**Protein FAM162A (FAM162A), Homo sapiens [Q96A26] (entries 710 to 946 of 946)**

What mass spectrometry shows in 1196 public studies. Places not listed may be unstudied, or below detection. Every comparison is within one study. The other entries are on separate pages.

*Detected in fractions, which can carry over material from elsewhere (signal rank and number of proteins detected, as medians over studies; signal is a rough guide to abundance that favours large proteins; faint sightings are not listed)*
SH-SY5Y cells, plasma membrane | no. 300 of 4600 (1 study)
lung adenocarcinoma cell lines, membranes | no. 220 of 2200 (1 study)
HAP1 cells, mitochondria | no. 240 of 2700 (1 study)
SH-SY5Y cells, extracellular neuromelanin-like granules | no. 200 of 1900 (1 study)
substantia nigra, synaptosomes | no. 160 of 1100 (1 study)
hippocampus, RIPA buffer extract | no. 320 of 4200 (1 study)
apoptotic bodies, extracellular vesicles | no. 250 of 2200 (1 study)
Kelly cells, plasma membrane | no. 310 of 3400 (1 study)
umbilical vein endothelial cells, mitochondria | no. 310 of 2900 (1 study)
MDS-L cells, nucleus | no. 310 of 2400 (1 study)
brain white matter, myelin | no. 440 of 4600 (1 study)
retina, RIPA buffer extract | no. 440 of 4600 (1 study)
skeletal muscle, mitochondria-enriched fraction | no. 220 of 1100 (1 study)
HEK293 cells, mitochondria | no. 420 of 3100 (6 studies, 290 to 850)
neuroblastoma xenograft, plasma membrane | no. 500 of 4300 (1 study)
NCCIT cells, membranes | no. 470 of 3400 (1 study)
K562 cells, mitochondria insoluble fraction | no. 430 of 2700 (1 study)
fibroblasts, mitochondria-enriched membranes | no. 510 of 3100 (1 study)
blood plasma, extracellular vesicles | no. 510 of 2700 (2 studies, 280 to 750)
U2OS cells, mitochondrial membranes | no. 600 of 3600 (1 study)
kidney tubulointerstitium, cellular fraction | no. 460 of 2000 (1 study)
SU-DHL-5 cells, chromatin | no. 610 of 3400 (1 study)
pancreatic cancer cell lines, nucleus | no. 560 of 2800 (1 study)
iPSC-derived cardiac fibroblast matrix, decellularized extracellular matrix | no. 820 of 5700 (1 study)
MCF7 cells, membrane and organelle fraction | no. 460 of 1800 (1 study)
liver, microsomes | no. 690 of 3800 (1 study)
HEK293 cells, nucleoplasm | no. 680 of 3400 (1 study)
middle frontal gyrus, membranes | no. 490 of 1700 (1 study)
liver, low-speed pellet | no. 740 of 3600 (1 study)
cerebral cortex, synaptoneurosomes | no. 900 of 5400 (1 study)
Caco-2 cells, membranes | no. 640 of 2600 (1 study)
spinal cord, synaptoneurosomes | no. 940 of 5500 (1 study)
retinal pigment epithelium, mitochondria-enriched fraction | no. 820 of 4100 (1 study)
NLF cells, plasma membrane | no. 890 of 4300 (1 study)
glioblastoma cells, mitochondria-associated membranes | no. 1200 of 7500 (1 study)
MOLM-13 cells, mitochondria | no. 630 of 2100 (1 study)
engineered vascular tissue, soluble extract | no. 1300 of 8100 (1 study)
angular gyrus, sarkosyl-insoluble fraction | no. 1300 of 7500 (1 study)
NCI-H358 cells in decellularized lung scaffold, extracellular matrix extract (Homo sapiens with Rattus norvegicus) | no. 870 of 3000 (1 study)
pancreatic cancer cell lines, cell surface | no. 1000 of 3600 (1 study)
NGP cells, plasma membrane | no. 1500 of 5500 (1 study)
cerebral cortex, microvessels | no. 1600 of 6100 (1 study)

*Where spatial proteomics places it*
mitochondrion | U2OS cells, NCI-H1568 cells, NCI-H1975 cells, NCI-H2009 cells, NCI-H727 cells, Flp-In 293 cells, MRC-5 cells, liver, HEK293 cells, SGBS adipocytes, THP-1 cells, iNeurons, iPSC-CMs, CFBE41o- cells, A549 cells

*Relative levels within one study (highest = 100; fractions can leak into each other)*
HBMEC/ciB cells crude membranes 100, HBMEC/ciB cells plasma membrane 89, hCMEC/D3 cells plasma membrane 59, hCMEC/D3 cells crude membranes 49
HCC1569 cells 100, BT-549 cells 84, SK-BR-3 cells 76, LCC2 cells 74, down to HCC1954 cells 49
hepatocytes 100, Kupffer cells 17, hepatic stellate cells 17, liver sinusoidal endothelial cells 5
HEL92.1.7 cells 100, KG-1a cells 99, Kasumi-1 cells 86, KG-1 cells 79, down to ML-2 cells 18
KYSE-270 cells 100, SU.86.86 cells 52, COR-L24 cells 51, TT cells 43
fractions of trophectoderm stem cells: nanovesicles 100, whole 28
Jurkat cells 100, CAL-33 cells 75, HEK293T cells 59, SK-N-AS cells 31
pelvis 100, vertebra 47, skull 43
HEK293T cells 100, HCT116 cells 68, U2OS cells 44, RPE1 cells 31
HuH-1 cells 100, PLC/PRF/5 cells 59, HuH-6 cells 53, HepG2 cells 52, down to SNU-387 cells 7
NCI-H1975 cells 100, MCF7 cells 88, K562 cells 74, A431 cells 63, down to SK-MEL-2 cells 16
PANC-1 cells 100, MIA PaCa-2 cells 58, AsPC-1 cells 51, HPAC cells 28, down to Panc 10.05 cells 10
HuH-1 cells 100, PLC/PRF/5 cells 59, Huh-6 cells 53, Huh7 cells 52, down to PH5CM-LTb1 cells 6
GIN28 cells 100, astrocytes 61, GIN8 cells 35, GIN31 cells 24
GIN28 cells membranes 100, astrocytes membranes 57, GIN8 cells membranes 36, GIN31 cells membranes 24
KURAMOCHI cells 100, OVSAHO cells 95, NIH:OVCAR-3 cells 57, A2780 cells 39, down to JHOC-5 cells 18
MCF10A cells 100, BT-549 cells 61, MDA-MB-231 cells 20
fractions of MDA-MB-231 cells: motile vesicles 100, blebbisomes 88, large extracellular vesicles 37, small extracellular vesicles 1

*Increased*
PeS-9 (4 µM, 4 h) vs DMSO vehicle, in human 22Rv1 prostate cancer cells: 1.6-fold (n=3)
22Rv1 prostate cancer cells vs benign RWPE-1 cells, both in MEM, in human 22Rv1 prostate cancer cells vs human RWPE-1 benign prostate epithelial cells: 1.5-fold (n=3)
gemcitabine (20 nM, 24 h) vs untreated, in human A375 melanoma cells: 1.5-fold (n=3)
SARS-CoV-2 infection vs mock, in primary human brain astrocytes cultured from healthy cortical tissue: 1.6-fold (n=3)
HIV-1 and SARS-CoV-2 co-infection vs mock, in primary human brain astrocytes cultured from healthy cortical tissue: 1.8-fold (n=3)
adipogenic differentiation (14 days) vs undifferentiated, in human bone marrow-derived mesenchymal stromal cells expanded in culture: 3.7-fold (n=5)
paraquat (100 µM, 24 h) vs untreated, in primary human brain microvascular endothelial cells: 3.4-fold (n=3)
triple-negative breast tumor vs matched adjacent non-tumor tissue, in surgically resected breast tissue from patients with triple-negative breast cancer: 2.1-fold (n=9)
day 25 vs day 0 of differentiation, in human cerebral organoids derived from stem cells: 1.5-fold (n=4)
differentiated cells vs stem cells, in differentiated epithelial cells of human colon organoids grown in vitro vs stem cells of human colon organoids grown in vitro: 1.8-fold (n=3)
CHIP knockout vs wild type, both with DMSO, in human cultured cell line: 1.6-fold (n=3)
CHIP knockout vs wild type, both treated with 17-AAG, in human cultured cell line: 1.5-fold (n=3)
rosiglitazone vs solvent control, in adipocytes differentiated in culture from stromal vascular fraction cells of human subcutaneous adipose tissue: 3.9-fold (n=7)
embryoid body differentiation vs undifferentiated stem cells, in embryoid bodies differentiated from human H9 embryonic stem cells vs human H9 embryonic stem cells: 1.4-fold (n=3)
gefitinib-resistant HCC827/GR vs parental HCC827, in human HCC827 lung adenocarcinoma cells: 3-fold (n=3)
cysteine-free medium vs complete medium (24 h), in human HEK293T cells: 1.6-fold (n=4)
day 12 of HC3X differentiation vs day 0 undifferentiated, in human induced pluripotent stem cells undergoing hepatogenic differentiation: 5.3-fold (n=4)
day 20 of HC3X differentiation vs day 0 undifferentiated, in human induced pluripotent stem cells undergoing hepatogenic differentiation: 5.8-fold (n=4)
DFX (iron chelator) treatment vs untreated, in human HepG2 cells: 1.4-fold (n=3)
testosterone, follistatin and myokine cocktail combined vs untreated, in human embryonic stem cell-derived skeletal muscle myotubes (GENEA016 line) differentiated in culture: 1.9-fold (n=3)
HCMV infection (72 h) vs mock, in wild-type cells, in human HFF-1 foreskin fibroblasts: 1.6-fold (n=4)
venetoclax-azacitidine resistant subline vs parental, in human HL-60 acute myeloid leukemia cells: 1.5-fold (n=4)
RSL3 vs vehicle (DMSO), in human HT-1080 fibrosarcoma cells: 1.9-fold (n=3)
PHD2 and GSTP1 double knockout vs control, in human HT29 colorectal cancer cells: 2.5-fold (n=3)
ionizing radiation-induced senescence vs proliferating cells, in human hTERT RPE-1 retinal pigment epithelial cells: 1.8-fold (n=4)
replicative senescent vs proliferative, both ATP-supplemented, in NP-40-insoluble fraction of human IMR90 lung fibroblasts: 2.4-fold (n=4)
replicative senescent vs proliferative, both ATP-supplemented, in NP-40-soluble fraction of human IMR90 lung fibroblasts: 1.8-fold (n=4)
replicative senescent vs proliferative, in total lysate of human IMR90 lung fibroblasts: 1.9-fold (n=4)
Inflachromene (5 days) vs untreated, in proliferative early-passage human IMR90 lung fibroblasts: 5.1-fold (n=3)
replicative senescence vs proliferative cells, in human IMR90 lung fibroblasts: 1.7-fold (n=4)
induced hepatocytes vs iPSCs, both control, in induced hepatocytes differentiated from human iPSCs in culture vs human induced pluripotent stem cells: 1.7-fold (n=5)
iPSC 201B7 vs parental dermal fibroblasts, in human induced pluripotent stem cells 201B7 vs human dermal fibroblasts HDF1388 in culture: 1.5-fold (n=3)
day 60 vs day 5 of maturation, wild type, in human iPSC-derived cardiomyocytes: 7-fold (n=3)
day 60 vs day 5 of maturation, cTnC D65A mutant, in human iPSC-derived cardiomyocytes: 1.6-fold (n=3)
day 5 vs day 3 of doxycycline-induced NGN3 differentiation, in human NGN3-inducible iPSC-derived neurons (NGN3m line) differentiated in culture: 1.5-fold (n=3)
day 11 of differentiation vs day 0 iPSCs, in human Ff-I01 iPSCs differentiated into hepatocyte-like cells in 2D culture: 1.4-fold (n=3)
day 13 of differentiation vs day 0 iPSCs, in human Ff-I01 iPSCs differentiated into hepatocyte-like cells in 2D culture: 3.6-fold (n=3)
day 17 of differentiation vs day 0 iPSCs, in human Ff-I01 iPSCs differentiated into hepatocyte-like cells in 2D culture: 8.6-fold (n=2)
day 21 of differentiation vs day 0 iPSCs, in human Ff-I01 iPSCs differentiated into hepatocyte-like cells in 2D culture: 4.3-fold (n=3)
differentiation day 1 (24 h) vs proliferating myoblasts (day -1), in immortalized human KM155C25 skeletal muscle satellite cells: 1.5-fold (n=3)
differentiation day 2 (48 h) vs proliferating myoblasts (day -1), in immortalized human KM155C25 skeletal muscle satellite cells: 1.6-fold (n=3)
differentiation day 3 (72 h) vs proliferating myoblasts (day -1), in immortalized human KM155C25 skeletal muscle satellite cells: 1.9-fold (n=3)
differentiation day 4 (96 h) vs proliferating myoblasts (day -1), in immortalized human KM155C25 skeletal muscle satellite cells: 2-fold (n=3)
hepatocellular carcinoma vs intrahepatic cholangiocarcinoma on normal liver, in fresh-frozen tumour tissue from patients with liver or bile duct cancers: 2-fold (n=6)
LNCaP prostate cancer cells vs benign RWPE-1 cells, both in MEM, in human LNCaP prostate cancer cells vs human RWPE-1 benign prostate epithelial cells: 2-fold (n=3)
10 nM R1881 vs ethanol vehicle, in human LNCaP cells grown in charcoal-stripped serum medium: 1.8-fold (n=3)
squamous cell carcinoma vs adenocarcinoma, in early-stage non-small cell lung cancer tumours: 1.3-fold (n=32)
squamous cell carcinoma vs adenocarcinoma, in primary non-small cell lung tumours from patients: 1.9-fold (n=24)
hypoxia (1% O2) vs normoxia, in mitochondria isolated from human MCF-7 cells: 2.7-fold
tamoxifen-resistant (TAMR) vs parental, both serum-starved and unstimulated, in human MCF7 breast cancer cells: 1.7-fold (n=3)
long-term estrogen deprivation vs parental regular medium, in human MCF7 breast cancer cells: 1.5-fold (n=3)
Melbourne Medium vs conventional DMEM, both in 2D culture, in human MDA-MB-231 breast cancer cells: 3.1-fold (n=4)
interferon gamma (M1 polarisation) vs M-CSF-only control, in surface proteins of human monocyte-derived macrophages differentiated in culture from CD14+ blood monocytes: 1.6-fold (n=2)
interleukin-4 (M2a polarisation) vs M-CSF-only control, in surface proteins of human monocyte-derived macrophages differentiated in culture from CD14+ blood monocytes: 1.7-fold (n=2)
RMC-7977 (168 h) vs DMSO, in human PANC-1 pancreatic cancer cells: 1.7-fold (n=3)
day 59 duct-like organoids vs day 13 pancreatic progenitors, in pancreatic cells differentiated in vitro from human embryonic stem cell line HUES8: 1.4-fold (n=3)
5 uM brequinar (24 h) vs DMSO, in human PaTu-8988T pancreatic cancer cells: 1.4-fold (n=3)
palbociclib 6 days vs 2 days, in human RPE1 cells arrested in G1 with palbociclib: 1.4-fold (n=3)
retinoic acid in 10% FBS for 6 days vs undifferentiated, in human SH-SY5Y neuroblastoma cells: 2.6-fold (n=3)
retinoic acid then retinoic acid plus TPA in 10% FBS for 6 days vs undifferentiated, in human SH-SY5Y neuroblastoma cells: 1.7-fold (n=3)
differentiation for 10 days vs undifferentiated, wild type, in human SH-SY5Y neuroblastoma cells: 2.1-fold (n=3)
long-term endurance training vs untrained, in men, in vastus lateralis skeletal muscle of adult men: 1.4-fold (n=9)
long-term endurance training vs untrained, in women, in vastus lateralis skeletal muscle of adult women: 1.4-fold (n=8)
3D culture vs 2D culture, in human SK-HEP-1 hepatocellular carcinoma cells: 1.7-fold (n=4)
2 days after wounding vs 1 day after wounding, in full-thickness skin biopsies from leg wounds of healthy older adults: 1.5-fold (n=14)
7 days after wounding vs 1 day after wounding, in full-thickness skin biopsies from leg wounds of healthy older adults: 1.6-fold (n=14)
FB23-2 (8 µM, 24 h) vs DMSO, in patient-derived SU-DIPGXIII diffuse midline glioma cells: 11-fold (n=3)
hypoxia vs normoxia, both at pH 7.4, in human SW1222 colorectal cancer cells: 1.9-fold (n=3)
hypoxia vs normoxia, both at pH 6.4, in human SW1222 colorectal cancer cells: 2-fold (n=3)
chronic vs acute stimulation at day 8, in in vitro stimulated primary human T cells: 2.9-fold (n=3)
MVA infection (12 h) vs mock-infected (12 h), in PMA-differentiated human THP-1 macrophages: 2.4-fold (n=2)
MVA infection with cytosine arabinoside (12 h) vs mock-infected (12 h), in PMA-differentiated human THP-1 macrophages: 2.2-fold (n=2)
PMA-differentiated M0 macrophages vs undifferentiated THP-1 monocytes, in PMA-differentiated human THP-1 macrophages vs human THP-1 cells: 3.6-fold (n=3)
TBXT-inhibiting DARPin D4 vs control DARPin E3_5, both with non-targeting sgRNA, in human UM-Chor1 chordoma cells expressing Cas9: 1.5-fold (n=3)
TA shRNA knockdown vs no knockdown, both with doxycycline for 9 days, in human WaGa Merkel cell carcinoma cells: 1.6-fold (n=3)
aging vs control, in human WI-38 fibroblast cells: 2.3-fold

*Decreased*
Crohn's disease affected area vs control, in ascending colon biopsies from pediatric patients: 1.8-fold (n=32)
ulcerative colitis affected area vs control, in ascending colon biopsies from pediatric patients: 2-fold (n=30)
osteogenic induction for 14 days vs growth medium (day 0), mock control cells, in human ASC/TERT1 adipose-derived mesenchymal stem cells carrying an empty vector: 2.1-fold (n=3)
osteogenic induction for 14 days vs growth medium (day 0), control shRNA cells, in human ASC/TERT1 adipose-derived mesenchymal stem cells carrying a control shRNA vector: 3.3-fold (n=3)
7 days storage vs immediate processing, citrate tube, in large extracellular vesicles isolated from blood plasma of healthy adults: quantified only in Citrate 0 d (n=3)
prototypic OROV BeAn infection vs mock, in brain organoids derived from human induced pluripotent stem cells: 1.8-fold (n=3)
novel reassortant OROV infection vs mock, in brain organoids derived from human induced pluripotent stem cells: 1.7-fold (n=3)
BT-549 triple-negative breast cancer cells vs non-tumorigenic MCF-10A cells, in human BT-549 breast cancer cells vs human MCF-10A breast epithelial cells: 1.6-fold (n=9)
SARS-CoV-2 infection (24 h) vs mock, in human Calu-3 cells: 1.5-fold (n=3)
IMT1 (96 h) vs untreated, in cultured human cancer cells: 1.8-fold (n=5)
hESC-macrophage engraftment vs no macrophages, day 3, in engineered cardiac microtissues from human embryonic stem cell-derived cardiomyocytes and fibroblasts: 2.2-fold (n=7)
colon tumour vs non-tumour mucosa, in extracellular vesicles isolated from the interstitium of human colon tissue: 2.9-fold (n=10)
primary colorectal cancer tumour vs normal colon tissue, in formalin-fixed paraffin-embedded tissue from colorectal cancer patients: 1.7-fold (n=16)
colorectal cancer tumor vs adjacent normal tissue, in colon tissue from colorectal cancer patients: 1.8-fold (n=45)
inflamed Crohn's disease vs non-IBD control, in colon mucosa from surgical resections of humans: 2.3-fold (n=8)
colorectal cancer vs adenoma, in colorectal carcinoma tissue vs colorectal adenoma tissue: 2.1-fold (n=30)
active eosinophilic esophagitis vs controls without active disease, in esophageal biopsies from people: 1.6-fold (n=15)
Barrett's esophagus vs normal esophagus, in esophageal biopsies from humans: 1.8-fold (n=5)
neoplastic parenchyma vs histologically healthy acinar parenchyma, in microdissected parenchymal regions of pancreas from pancreatic ductal adenocarcinoma patients: 2-fold (n=9)
USP18 knockout vs wild type, both treated with IFN, in human HAP1 cells: 1.7-fold (n=3)
BRG1 knockout after 8 months vs early time point, in human HCT116 colorectal cancer cells: 1.4-fold (n=2)
Barth syndrome vs non-failing donors, in left ventricular heart tissue of humans: 2-fold (n=13)
doxycycline-induced SPG7 E409Q vs uninduced (DMSO), in human HEK cells with inducible His-tagged SPG7: 1.5-fold (n=5)
HNF4A DNA-binding domain deletion vs wild type, at day 9, in hepatic progenitor cells (day 9 of differentiation) derived from human embryonic stem cells: 1.6-fold (n=4)
HNF4A DNA-binding domain deletion vs wild type, at day 16, in immature hepatocytes (day 16 of differentiation) derived from human embryonic stem cells: 2.2-fold (n=4)
25 µM mitragynine (24 h) vs DMSO vehicle, in human HT-29 colorectal adenocarcinoma cells: 1.9-fold (n=5)
day 7 vs day 0 of differentiation, in human imBMEP-A immortalized bone marrow erythroid progenitor cells: 2.2-fold (n=8)
pro-fibrotic conditions (no bFGF, higher seeding density) vs control (bFGF), in decellularized extracellular matrix deposited by iPSC-derived cardiac fibroblasts: 2.5-fold (n=3)
day 3 of neuronal differentiation vs undifferentiated iPSCs, in human KOLF2.1J iPSCs differentiated into neurons in culture: 1.7-fold (n=5)
day 10 of neuronal differentiation vs undifferentiated iPSCs, in human KOLF2.1J iPSCs differentiated into neurons in culture: quantified only in day 0 (n=5)
day 14 of neuronal differentiation vs undifferentiated iPSCs, in human KOLF2.1J iPSCs differentiated into neurons in culture: quantified only in day 0 (n=5)
day 28 of neuronal differentiation vs undifferentiated iPSCs, in human KOLF2.1J iPSCs differentiated into neurons in culture: quantified only in day 0 (n=5)
day 3 vs day 0 of doxycycline-induced NGN3 differentiation, in human NGN3-inducible iPSC-derived neurons (NGN3m line) differentiated in culture: 1.8-fold (n=3)
day 34 vs day 22 of differentiation, in kidney organoids differentiated from human induced pluripotent stem cells: 1.8-fold (n=3)
hepatocellular carcinoma tumor vs adjacent non-tumor tissue, in liver tissue from patients with hepatocellular carcinoma: 1.7-fold (n=124)
lymphocyte-rich hepatocellular carcinoma vs adjacent normal tissue, in formalin-fixed paraffin-embedded liver tissue from patients with hepatocellular carcinoma: 1.8-fold (n=13)
severe alcohol-related hepatitis vs healthy liver, in RIPA-soluble protein fraction of human liver tissue: 3.7-fold (n=11)
severe alcohol-related hepatitis vs alcohol-related cirrhosis, in RIPA-soluble protein fraction of human liver tissue: 2.3-fold (n=12)
apalutamide-resistant vs parental, in human LNCaP prostate cancer cells grown as 3D organoids in matrix: 1.6-fold (n=4)
TGF-β1 (10 days) vs untreated, in human MCF10A cells: 2.2-fold (n=2)
TR-57 (150 nM, 48 h) vs DMSO vehicle, in human MDA-MB-231 triple-negative breast cancer cells: 1.8-fold (n=11)
MDA-MB-231 triple-negative breast cancer cells vs non-tumorigenic MCF-10A cells, in human MDA-MB-231 breast cancer cells vs human MCF-10A breast epithelial cells: 4.8-fold (n=9)
wild-type COX4I1 cDNA vs empty vector, in mitochondria isolated from COX4I1-knockout human MOLM-13 leukemia cells: 1.6-fold (n=3)
M2c (M-CSF, then IL-10) vs M1 (GM-CSF, then LPS and IFN-γ), in primary human monocyte-derived macrophages differentiated in vitro from blood CD14+ monocytes: 2.4-fold (n=4)
IGF1 supplementation vs none, day 3 of differentiation, in primary human myotubes differentiated in culture from skeletal muscle myoblasts in serum-free medium: 1.6-fold (n=4)
day 10 vs day 1 of differentiation, without IGF1, in primary human myotubes differentiated in culture from skeletal muscle myoblasts in serum-free medium: 1.6-fold (n=4)
pancreatoblastoma vs normal, in formalin-fixed paraffin-embedded pancreas tissue from people: 3.7-fold (n=9)
pancreatic ductal adenocarcinoma vs normal, in formalin-fixed paraffin-embedded pancreas tissue from people: 6.6-fold (n=9)
pancreatoblastoma vs acinar cell carcinoma, in formalin-fixed paraffin-embedded pancreas tissue from people: 2.4-fold (n=10)
STAU1 knockdown vs control, in human RD embryonal rhabdomyosarcoma cells: 1.6-fold (n=3)
48 h after enzymatic dissociation vs undissociated monolayer, in human induced pluripotent stem cell-derived retinal pigment epithelium monolayers: 1.4-fold (n=3)
differentiated vs undifferentiated, wild type, in human SH-SY5Y neuroblastoma cells: 2.2-fold (n=3)
abrocitinib 4 weeks vs before treatment, lesional skin, in skin tape strips from adults with moderate-to-severe atopic dermatitis, abrocitinib arm: 1.9-fold (n=11)
VZV infection (22 h) vs uninfected, in human SK-N-BE2 neuroblastoma cells: 1.6-fold (n=4)
VZV infection (30 h) vs uninfected, in human SK-N-BE2 neuroblastoma cells: 1.7-fold (n=4)
periprosthetic joint infection vs non-infectious arthroplasty failure, in sonicate fluid from arthroplasty components removed at revision surgery from people: 2.1-fold (n=24)
MZ1-resistant vs parental, in human SUM159 breast cancer cells: 1.8-fold (n=4)
SW620 vs SW480 cells, in human SW620 colorectal adenocarcinoma cells vs human SW480 colorectal adenocarcinoma cells: 1.4-fold (n=3)
semantic dementia vs non-demented controls, in laser-microdissected grey matter of temporal cortex from human post-mortem brain: 1.6-fold (n=22)
10 µM L41 (72 h) vs untreated, in human U251 glioblastoma cells: 1.6-fold (n=3)
DYRK1A knockdown (doxycycline 72 h) vs same cells without doxycycline, in human U251 glioblastoma cells carrying doxycycline-inducible shRNA: 1.6-fold (n=3)

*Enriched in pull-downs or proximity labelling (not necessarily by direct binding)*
6psHA pull-down vs biotin alone, in pull-downs with NeutrAvidin beads from lysates of human bone marrow stromal cells: quantified only in 6psHA (n=5)
COX4-Flag pull-down vs COA7 knockout control, in anti-FLAG pull-downs from human cultured cells: 14-fold (n=3)
TMEM126A-Flag pull-down vs wild-type control, digitonin, in anti-FLAG pull-downs from human cultured cells: quantified only in TMEM126A-Flag Dig (n=3)
NDUFA9 pull-down vs mitochondrial-targeted control, empty vector, DMSO, in streptavidin pull-downs of mitochondrial fractions from human cultured cells expressing TurboID (BF) fusions: 4.4-fold (n=3)
ATP5A pull-down vs mitochondrial-targeted control, empty vector, DMSO, in streptavidin pull-downs of mitochondrial fractions from human cultured cells expressing TurboID (BF) fusions: 4.7-fold (n=3)
x-alk-IAA probe with UV vs DMSO vehicle, in neutravidin pull-downs of clicked probe-labeled proteins from human epithelial cancer cells: quantified only in x-alk-IAA UV (n=4)
FLAG-SFXN4 pull-down vs control pull-down, in anti-FLAG pull-downs from human HEK293 cells: 7.3-fold (n=3)
SLC6A8 wild-type pull-down vs GFP alone, in Strep-Tactin pull-downs from human HEK293 Jump-In cells expressing Strep-HA tagged bait: 9.6-fold (n=2)
MTS-APEX2 labelling pull-down vs negative control, in streptavidin pull-downs of biotin-labelled proteins from human HEK293 cells expressing mitochondrial matrix-targeted APEX2: quantified only in MTS-APEX2 (n=3)
FLAG-TOM20 pull-down vs control pull-down, in anti-FLAG pull-downs of mitochondria from human HEK293 Flp-In T-REx cells: 13-fold (n=4)
EGFP-MAST1 truncation mast168 pull-down vs EGFP alone, in GFP-Trap pull-downs from human HEK293 cells overexpressing EGFP-tagged constructs: quantified only in MAST1 trunc 168 (n=3)
anti-TOMM20 antibody vs control IgG, in antibody-guided proximity-labeling pull-downs from human HEK293T cells: 14-fold (n=3)
OP-1 probe (10 µM) vs null probe (20 µM), in biotin-azide Neutravidin pull-downs of photo-crosslinked probe-labelled proteins from human SJSA-1 cells: quantified only in OP-1 probe (n=4)
PP-2 probe (5 µM) vs null probe (20 µM), in biotin-azide Neutravidin pull-downs of photo-crosslinked probe-labelled proteins from human SJSA-1 cells: quantified only in PP-2 probe (n=4)
probe PP-2 vs parent compound without probe, in biotin-neutravidin enrichments of photo-crosslinked, clicked proteins from human SJSA-1 osteosarcoma cells: quantified only in probe (n=4)

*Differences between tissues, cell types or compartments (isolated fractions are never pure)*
density fraction 7 (mitochondria-enriched EVs) vs fraction 4 (endo-lysosomal-enriched EVs), in extracellular vesicles isolated by density gradient from postmortem brain tissue of individuals with Alzheimer's disease: 11-fold higher (n=8)
density fraction 8 vs fraction 1, in extracellular vesicles isolated by density gradient from postmortem brain tissue of individuals with Alzheimer's disease: 18-fold higher (n=5)
membrane/organelle fraction vs cytosol, resting cells, in Homo sapiens CD4+ T cells: 6-fold higher (n=3)
isolated cerebral vessels vs bulk cortical tissue, in cortical brain tissue of healthy adult humans: 2.2-fold higher (n=4)
nuclear vs cytoplasmic fraction, mock-infected, in Homo sapiens foreskin fibroblasts: 2.6-fold lower (n=3)
immortalized HCMEC/D3 cells vs primary HBMVEC, in Homo sapiens: 1.6-fold lower (n=3)
nuclear fraction vs cytoplasmic fraction, in Homo sapiens HEK293F cells: 2.3-fold higher (n=4)
hepatic stellate cells vs hepatocytes, in Homo sapiens: 5.4-fold lower (n=3)
HepG2 cells vs PH5CH hepatocytes, in Homo sapiens: 3.1-fold higher (n=3)
100,000 g pellet vs 10,000 g pellet, in extracellular vesicles from conditioned medium of human Jurkat cells: quantified only in 10K pellet (n=3)
KURAMOCHI vs NIHOVCAR3 cells, in Homo sapiens: 1.7-fold higher (n=6)
KURAMOCHI vs CAOV3 cells, in Homo sapiens: 2.8-fold higher (n=6)
liver sinusoidal endothelial cells vs hepatocytes, in Homo sapiens: 19-fold lower (n=3)
MoVes vs small EVs, in extracellular vesicles from human MDA-MB-231 breast cancer cells: 110-fold higher (n=3)
hSYN1::dTomato+ neurons vs SOX2::EGFP+ progenitors at day 120, in Homo sapiens: 1.6-fold higher (n=3)
ductal organoids vs exocrine tissue, in Homo sapiens: 3.8-fold higher (n=2)
stroma vs tumor epithelium, in Homo sapiens: 1.8-fold lower (n=15)
PC3 vs 22RV1 cells, both vehicle controls in full medium, in Homo sapiens: 2.7-fold lower (n=2)
skull vs pelvis, in Homo sapiens: 2.3-fold lower (n=15)
white matter vs cortex in control brain, in laser-microdissected formalin-fixed post-mortem human brain tissue: 2.1-fold lower (n=3)

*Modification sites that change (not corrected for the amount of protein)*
S13 phosphorylation (Q96A26): SCF (8 min) vs untreated, in human skin-derived mast cells cultured from skin: 10-fold higher (n=3)
S13 phosphorylation (Q96A26): SCF (30 min) vs untreated, in human skin-derived mast cells cultured from skin: 8-fold higher (n=3)
S13 phosphorylation (Q96A26): SCF (8 min) vs untreated, in human skin-derived mast cells cultured from foreskin tissue: 10-fold higher (n=3)
S13 phosphorylation (Q96A26): SCF (30 min) vs untreated, in human skin-derived mast cells cultured from foreskin tissue: 8-fold higher (n=3)